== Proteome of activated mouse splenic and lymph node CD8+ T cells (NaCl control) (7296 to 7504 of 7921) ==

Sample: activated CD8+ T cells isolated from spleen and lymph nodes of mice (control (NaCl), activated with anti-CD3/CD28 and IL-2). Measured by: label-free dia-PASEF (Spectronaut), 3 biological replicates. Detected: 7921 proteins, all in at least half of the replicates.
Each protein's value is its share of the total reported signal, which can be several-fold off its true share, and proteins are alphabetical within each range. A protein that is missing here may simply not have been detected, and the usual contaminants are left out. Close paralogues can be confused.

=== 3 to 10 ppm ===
gene_name	description
1500009L16Rik	Overexpressed in colon carcinoma 1 protein homolog
Abca2	ATP-binding cassette sub-family A member 2
Abcb10	ATP-binding cassette sub-family B member 10, mitochondrial
Abcc10	ATP-binding cassette sub-family C member 10
Abcd1	ATP-binding cassette sub-family D member 1
Adss1	Adenylosuccinate synthetase isozyme 1
Agtpbp1	Cytosolic carboxypeptidase 1
Akt3	RAC-gamma serine/threonine-protein kinase
Amy1	Alpha-amylase 1
Anapc15	Anaphase-promoting complex subunit 15
Ankrd16	Ankyrin repeat domain-containing protein 16
Arel1	Apoptosis-resistant E3 ubiquitin protein ligase 1
Arhgef25	Rho guanine nucleotide exchange factor 25
Arhgef3	Rho guanine nucleotide exchange factor 3
Arl13b	ADP-ribosylation factor-like protein 13B
Asph	Aspartyl/asparaginyl beta-hydroxylase
Atf6	Cyclic AMP-dependent transcription factor ATF-6 alpha
Atp12a	Potassium-transporting ATPase alpha chain 2
Atp8a1	Phospholipid-transporting ATPase IA
B9d2	B9 domain-containing protein 2
Bad	Bcl2-associated agonist of cell death
Bahd1	Bromo adjacent homology domain-containing 1 protein
Btbd2	BTB (POZ) domain-containing 2
Casp4	Caspase-4
Ccdc126	Coiled-coil domain-containing protein 126
Ccdc92	Coiled-coil domain-containing protein 92
Cdc42bpg	Serine/threonine-protein kinase MRCK gamma
Cdc42ep4	Cdc42 effector protein 4
Cemip2	Cell surface hyaluronidase
Cep57l1	Centrosomal protein CEP57L1
Cep95	Centrosomal protein of 95 kDa
Cfap97	Cilia- and flagella-associated protein 97
Cfb	Complement factor B
Cibar1	CBY1-interacting BAR domain-containing protein 1
Cnrip1	CB1 cannabinoid receptor-interacting protein 1
Col6a1	Collagen alpha-1(VI) chain
Cop1	E3 ubiquitin-protein ligase COP1
Cpq	Carboxypeptidase Q
Ctbs	Di-N-acetylchitobiase
Dcun1d3	DCN1-like protein 3
Dennd11	DENN domain-containing protein 11
Dnajc16	DnaJ homolog subfamily C member 16
Dnajc30	DnaJ homolog subfamily C member 30, mitochondrial
Dtx3	Probable E3 ubiquitin-protein ligase DTX3
Dync2i2	Cytoplasmic dynein 2 intermediate chain 2
Ebag9	Receptor-binding cancer antigen expressed on SiSo cells
Egfl7	Epidermal growth factor-like protein 7
Eme1	Structure-specific endonuclease subunit EME1
Errfi1	ERBB receptor feedback inhibitor 1
Extl3	Exostosin-like 3
Fam53a	Protein FAM53A
Fbxl17	F-box/LRR-repeat protein 17
Fbxl19	F-box/LRR-repeat protein 19
Fbxo9	F-box only protein 9
Fbxw17	F-box and WD-40 domain protein 17
Fcho2	F-BAR domain only protein 2
Fhip2b	FHF complex subunit HOOK-interacting protein 2B
Frrs1	Ferric-chelate reductase 1
Fuom	Fucose mutarotase
Gadd45b	Growth arrest and DNA damage-inducible protein GADD45 beta
Gatm	Glycine amidinotransferase, mitochondrial
Ggt7	Glutathione hydrolase 7
Gkap1	G kinase-anchoring protein 1
Gnb4	Guanine nucleotide-binding protein subunit beta-4
Golim4	Golgi integral membrane protein 4
Golm2	Protein GOLM2
Gpatch2l	G patch domain-containing protein 2-like
Gtf2ird1	General transcription factor II-I repeat domain-containing protein 1
Gzf1	GDNF-inducible zinc finger protein 1
Hivep1	Zinc finger protein 40
Homer3	Homer protein homolog 3
Hps1	BLOC-3 complex member HPS1
Hsh2d	Hematopoietic SH2 domain-containing protein
Igsf8	Immunoglobulin superfamily member 8
Il2rb	Interleukin-2 receptor subunit beta
Insr	Insulin receptor
Itpr2	Inositol 1,4,5-trisphosphate-gated calcium channel ITPR2
Jade1	Protein Jade-1
Kank1	KN motif and ankyrin repeat domains 1
Kat14	Cysteine-rich protein 2-binding protein
Kics2	KICSTOR subunit 2
Kif24	Kinesin-like protein KIF24
Klhl22	BTB domain-containing protein
Lgmn	Legumain
Lpin2	Phosphatidate phosphatase LPIN2
Magi3	Membrane-associated guanylate kinase, WW and PDZ domain-containing protein 3
Mapk8ip3	C-Jun-amino-terminal kinase-interacting protein 3
Mcm9	DNA helicase MCM9
Mdm1	Nuclear protein MDM1
Mdm2	E3 ubiquitin-protein ligase Mdm2
Mettl8	tRNA N(3)-cytidine methyltransferase METTL8, mitochondrial
Mgat5	Alpha-1,6-mannosylglycoprotein 6-beta-N-acetylglucosaminyltransferase A
Mgst3	Glutathione S-transferase 3, mitochondrial
Midn	Midnolin
Mindy1	Ubiquitin carboxyl-terminal hydrolase MINDY-1
Mlf1	Myeloid leukemia factor 1
Msantd4	Myb/SANT-like DNA-binding domain-containing protein 4
Msrb1	Methionine-R-sulfoxide reductase B1
Mtcp1	Protein p13 MTCP-1
Mtnap1	Mitochondrial nucleoid-associated protein 1
Nagk	N-acetyl-D-glucosamine kinase
Ncald	Neurocalcin-delta
Neu3	Sialidase-3
Nf1	Neurofibromin
Nfic	Nuclear factor 1 C-type
Nfkbiz	NF-kappa-B inhibitor zeta
Nfxl1	Nuclear transcription factor, X-box-binding-like 1
Nlrx1	NLR family member X1
Nprl2	GATOR1 complex protein NPRL2
Nudt15	Nucleotide triphosphate diphosphatase NUDT15
Ogfod2	2-oxoglutarate and iron-dependent oxygenase domain-containing protein 2
Ormdl3	ORM1-like protein 3
Pacs2	Phosphofurin acidic cluster sorting protein 2
Pak1	Non-specific serine/threonine protein kinase
Pbx3	Pre-B-cell leukemia transcription factor 3
Pecam1	Platelet endothelial cell adhesion molecule
Phc1	Polyhomeotic-like protein 1
Phkg2	Phosphorylase b kinase gamma catalytic chain, liver/testis isoform
Pigq	Phosphatidylinositol N-acetylglucosaminyltransferase subunit Q
Pitpnm2	Membrane-associated phosphatidylinositol transfer protein 2
Plekhj1	Pleckstrin homology domain-containing family J member 1
Plxna1	Plexin-A1
Polr3gl	DNA-directed RNA polymerase III subunit RPC7-like
Pomk	Protein O-mannose kinase
Ppm1l	Protein phosphatase 1L
Ppp1r12b	Protein phosphatase 1 regulatory subunit 12B
Ppp6r2	Serine/threonine-protein phosphatase 6 regulatory subunit 2
Prkab2	5'-AMP-activated protein kinase subunit beta-2
Prodh	Proline dehydrogenase 1, mitochondrial
Pwwp2a	PWWP domain-containing protein 2A
Q149G0	UPF0561 protein C2orf68 homolog
Q3UJC8	Uncharacterized protein C5orf34 homolog
Rab19	Ras-related protein Rab-19
Rasal2	RAS protein activator-like 2
Resf1	Retroelement silencing factor 1
Rest	RE1-silencing transcription factor
Rflnb	Refilin-B
Rgl2	Ral guanine nucleotide dissociation stimulator-like 2
Ripor1	Rho family-interacting cell polarization regulator 1
Rnf111	E3 ubiquitin-protein ligase Arkadia
Rnf26	E3 ubiquitin-protein ligase RNF26
Rsad1	Radical S-adenosyl methionine domain-containing protein 1, mitochondrial
Scap	Sterol regulatory element-binding protein cleavage-activating protein
Sclt1	Sodium channel and clathrin linker 1
Selenbp1	Methanethiol oxidase
Sergef	Secretion-regulating guanine nucleotide exchange factor
Serpinb1a	Leukocyte elastase inhibitor A
Sesn1	Sestrin-1
Setd5	Histone-lysine N-methyltransferase SETD5
Sgk3	Serine/threonine-protein kinase Sgk3
Sh3bp5l	SH3 domain-binding protein 5-like
Skap2	Src kinase-associated phosphoprotein 2
Slc12a6	Solute carrier family 12 member 6
Slc16a6	Monocarboxylate transporter 7
Slc35c1	GDP-fucose transporter 1
Slc35e2a	Solute carrier family 35 member E2A
Slc39a7	Zinc transporter SLC39A7
Slc5a6	Sodium-dependent multivitamin transporter
Smurf2	E3 ubiquitin-protein ligase SMURF2
Smyd4	Protein-lysine N-methyltransferase SMYD4
Snapc3	snRNA-activating protein complex subunit 3
Snx19	Sorting nexin-19
Snx25	Sorting nexin-25
Spidr	DNA repair-scaffolding protein
Spry1	Protein sprouty homolog 1
Srrd	SRR1-like protein
Stxbp4	Syntaxin-binding protein 4
Sun1	SUN domain-containing protein 1
Tada2a	Transcriptional adapter 2-alpha
Tamalin	General receptor for phosphoinositides 1-associated scaffold protein
Tbc1d4	TBC1 domain family member 4
TCAIM	T-cell activation inhibitor, mitochondrial
Tcf19	Transcription factor 19-like protein
Tdrkh	Tudor and KH domain-containing protein
Tfpi	Tissue factor pathway inhibitor
Tha1	L-threonine aldolase
Thnsl1	Threonine synthase-like 1
Tiam1	Rho guanine nucleotide exchange factor TIAM1
Tmem62	Transmembrane protein 62
Tmub2	Transmembrane and ubiquitin-like domain-containing protein 2
Togaram1	TOG array regulator of axonemal microtubules protein 1
Trabd	TraB domain-containing protein
Tram1	Translocating chain-associated membrane protein 1
Trbv16	T-cell receptor beta chain V region CTL-F3
Trim8	E3 ubiquitin-protein ligase TRIM8
Tsc22d1	TSC22 domain family protein 1
Tsc22d3	TSC22 domain family protein 3
Tvp23b	Golgi apparatus membrane protein TVP23 homolog B
Txndc16	Thioredoxin domain-containing protein 16
Ulbp1	UL16-binding protein 1
Usp28	Ubiquitin carboxyl-terminal hydrolase 28
Vps13b	Intermembrane lipid transfer protein VPS13B
Wdfy2	WD repeat and FYVE domain-containing protein 2
Wee1	Wee1-like protein kinase
Xpc	DNA repair protein complementing XP-C cells homolog
Yap1	Transcriptional coactivator YAP1
Zbtb40	MKIAA0478 protein
Zc4h2	Zinc finger C4H2 domain-containing protein
Zeb2	Zinc finger E-box-binding homeobox 2
Zfp26	Zinc finger protein 26
Zfp64	Zinc finger protein 64
Zfp97	Zinc finger protein 97
Zfyve27	Protrudin
Zmym5	Zinc finger MYM-type protein 5
Znf668	Zinc finger protein 668
Zranb3	DNA annealing helicase and endonuclease ZRANB3
Zscan12	Zinc finger and SCAN domain-containing protein 12
Zscan25	Zinc finger and SCAN domain-containing 25
Zxdc	Zinc finger protein ZXDC